# PE 17:1_17:1

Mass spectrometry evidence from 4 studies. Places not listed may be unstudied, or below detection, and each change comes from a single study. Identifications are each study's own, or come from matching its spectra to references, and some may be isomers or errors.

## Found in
• right ventricle (Ovis aries); 2 studies
• tongue (Homo sapiens); 1 study
• feces (Mus musculus); 1 study